== Topaz1 (Protein TOPAZ1) in Mus musculus [E5FYH1] ==

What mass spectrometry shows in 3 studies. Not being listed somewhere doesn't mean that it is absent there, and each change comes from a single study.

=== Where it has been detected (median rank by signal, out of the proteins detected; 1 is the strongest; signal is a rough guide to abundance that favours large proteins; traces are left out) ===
round spermatids: rank 4300 of 7000 (1 study)

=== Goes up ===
zygotene vs leptotene spermatocytes — sorted male germ cells from mouse testis — 8-fold (n=3)
early pachytene vs zygotene spermatocytes — sorted male germ cells from mouse testis — 3-fold (n=3)

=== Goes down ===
round spermatids vs late diplotene spermatocytes — sorted male germ cells from mouse testis — 2.1-fold (n=3)
high-fat diet vs control diet — visceral white adipose tissue of adult male C57BL/6 mice — 2.8-fold (n=6)

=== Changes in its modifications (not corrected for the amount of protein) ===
T6 phosphorylation (E5FYH1): pilocarpine-induced status epilepticus vs mock treatment, both 4 h after, diazepam given to both — hippocampus of adult male C57BL/6N mice — 1.4-fold lower (n=4)